# Polar metabolites in EDTA blood plasma from HIV-seronegative healthy adults

Blood from HIV-seronegative adults was drawn into EDTA tubes, and the plasma was separated by centrifugation. Polar metabolites were extracted with cold methanol/water and measured by untargeted hydrophilic-interaction LC-MS/MS with positive/negative polarity switching. These donors served as healthy controls in a study of viremic non-progressors, people with HIV who keep normal CD4+ T-cell counts despite uncontrolled viral replication.

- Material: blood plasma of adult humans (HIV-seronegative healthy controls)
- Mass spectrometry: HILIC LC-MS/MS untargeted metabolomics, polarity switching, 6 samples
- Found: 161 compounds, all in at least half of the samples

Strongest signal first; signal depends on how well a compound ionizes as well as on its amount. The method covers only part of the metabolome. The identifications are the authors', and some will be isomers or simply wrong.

| rank | compound |
| --- | --- |
| 1 | Lactic acid |
| 2 | Creatinine |
| 3 | Proline |
| 4 | Betaine |
| 5 | Glutamine |
| 6 | Carnitine |
| 7 | Histidine |
| 8 | Uric acid |
| 9 | Leucine |
| 10 | Valine |
| 11 | Phenylalanine |
| 12 | Creatine |
| 13 | Isoleucine |
| 14 | Threonine |
| 15 | Linoleic acid |
| 16 | Taurine |
| 17 | Citric acid |
| 18 | Tryptophan |
| 19 | Acetylcarnitine |
| 20 | Pyruvic acid |
| 21 | Tyrosine |
| 22 | Methionine |
| 23 | Alanine |
| 24 | Arginine |
| 25 | Pyroglutamic acid |
| 26 | 4-Hydroxyproline |
| 27 | Citrulline |
| 28 | Choline |
| 29 | 2-Hydroxybutyric acid or 3-Hydroxybutyric acid |
| 30 | Stachydrine |
| 31 | 1-Methylhistidine |
| 32 | 1,5-Anhydrosorbitol |
| 33 | 3-Methylhistidine |
| 34 | Testosterone sulfate |
| 35 | Indoxyl sulfate |
| 36 | Lysine |
| 37 | SM 34:1;O2 |
| 38 | Glucose |
| 39 | 5-Feruloylquinic acid |
| 40 | Ornithine |
| 41 | Caffeine |
| 42 | Palmitoleic acid |
| 43 | Glutamic acid |
| 44 | Linolenic acid |
| 45 | Myristic acid |
| 46 | Threonic acid |
| 47 | Pipecolic acid |
| 48 | Guanidoacetic acid |
| 49 | Anthranilic acid |
| 50 | Serine |
| 51 | Lauric acid |
| 52 | Hippuric acid |
| 53 | LPA 18:1 |
| 54 | Phenylacetylglutamine |
| 55 | Kynurenine |
| 56 | CAR 3:0 |
| 57 | cis-Aconitic acid |
| 58 | Malic acid |
| 59 | Arachidonic acid |
| 60 | N-Acetylornithine |
| 61 | Sarcosine |
| 62 | Nicotinamide |
| 63 | Trimethylamine N-oxide |
| 64 | SDMA |
| 65 | 2-Oxoglutaric acid |
| 66 | Uridine |
| 67 | Asparagine |
| 68 | 2-Oxindole |
| 69 | Glycine |
| 70 | Ribonolactone |
| 71 | Theophylline |
| 72 | Cystine |
| 73 | 4-Hydroxyphenyllactic acid |
| 74 | Fisetin |
| 75 | Ergothioneine |
| 76 | Leu-Pro |
| 77 | Decanoic acid |
| 78 | Methyl indole-3-acetate |
| 79 | Hypoxanthine |
| 80 | Quinic acid |
| 81 | Indole-3-lactic acid |
| 82 | N6,N6,N6-Trimethyllysine |
| 83 | 9-Methyluric acid |
| 84 | Methionine sulfoxide |
| 85 | Docosahexaenoic acid |
| 86 | Deoxycholic acid |
| 87 | p-Cresol |
| 88 | Pantothenic acid |
| 89 | Lyxose |
| 90 | Xanthine |
| 91 | CAR 10:0 |
| 92 | 2,4-Dihydroxybenzoic acid |
| 93 | S-Sulfocysteine |
| 94 | Indole-3-acetic acid |
| 95 | FA 20:1 |
| 96 | N6-Acetyllysine |
| 97 | N-Acetylalanine |
| 98 | Pentadecanoic acid |
| 99 | 7-Methylguanine |
| 100 | S1P |
| 101 | Glycoursodeoxycholic acid |
| 102 | Glyceric acid |
| 103 | Methylimidazoleacetic acid |
| 104 | Indole-3-pyruvic acid |
| 105 | N-Acetylcarnosine |
| 106 | S-Methylcysteine S-oxide |
| 107 | Iditol |
| 108 | Ascorbic acid 2-sulfate |
| 109 | delta-Tocopherol |
| 110 | 10-Hydroxydecanoic acid |
| 111 | FA 20:2 |
| 112 | Saccharic acid |
| 113 | 10-Heptadecenoic acid |
| 114 | 13-HOTrE |
| 115 | Dihomo-gamma-linolenic acid |
| 116 | Hydroxyisocaproic acid |
| 117 | Tranexamic acid |
| 118 | Mesalamine |
| 119 | 16-Hydroxyhexadecanoic acid |
| 120 | 3-Methylxanthine |
| 121 | ADP |
| 122 | Cinnamic acid |
| 123 | IMP |
| 124 | 3-Phosphoglyceric acid |
| 125 | 1-Methylnicotinamide |
| 126 | Isoquinoline |
| 127 | 4-Pyridoxic acid |
| 128 | AMP |
| 129 | Bilirubin |
| 130 | 3-Methoxyphenylacetic acid |
| 131 | 2-Hydroxyhippuric acid |
| 132 | CAR 6:0 |
| 133 | 3-Methylphenylacetic acid |
| 134 | Glutaric acid |
| 135 | Luteolin |
| 136 | Fructose |
| 137 | beta-Dihydroprednisolone |
| 138 | Acetophenone |
| 139 | Phenyllactic acid |
| 140 | Aspartic acid |
| 141 | N-Acetylneuraminic acid |
| 142 | 2,5-Dihydroxybenzaldehyde |
| 143 | ATP |
| 144 | N-Acetyl-5-aminosalicylic acid |
| 145 | Quinolinic acid |
| 146 | Orotic acid |
| 147 | 2,3-Dihydroxybenzoic acid |
| 148 | Glycerol 3-phosphate |
| 149 | Glycocholic acid |
| 150 | Dihydroxyacetone phosphate or Glyceraldehyde 3-phosphate |
| 151 | Cholic acid |
| 152 | Pregabalin |
| 153 | Tetradecanedioic acid |
| 154 | Bicyclo prostaglandin E2 |
| 155 | N-Acetylleucine |
| 156 | Sucrose |
| 157 | Cotinine |
| 158 | Paracetamol |
| 159 | N-(2-Hydroxyphenyl)acetamide |
| 160 | trans-3-Hydroxycotinine |
| 161 | Acetaminophen glucuronide |

Lactic acid, creatinine, proline, betaine, glutamine and carnitine lead the list, followed mainly by essential amino acids, which fits a circulating polar metabolome. Several entries come from diet, smoking or drug exposure rather than human metabolism, including caffeine and its derivatives, cotinine, and paracetamol and its glucuronide.